**MROH5 Maestro heat-like repeat family member 5, Homo sapiens**

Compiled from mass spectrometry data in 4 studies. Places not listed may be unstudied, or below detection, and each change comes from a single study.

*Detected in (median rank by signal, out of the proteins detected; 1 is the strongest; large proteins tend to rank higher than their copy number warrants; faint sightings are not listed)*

• urinary bladder; no. 290 of 1600 (1 study)
• hCMEC/D3 cells; no. 1600 of 3200 (1 study)
• iPSC-derived cardiomyocytes; no. 3600 of 6000 (1 study)

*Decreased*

• CTCF degradation by IAA (48 h) vs untreated, in human SEM B-cell acute lymphoblastic leukemia cells carrying an auxin-inducible degron on CTCF: 1.4× (n=3)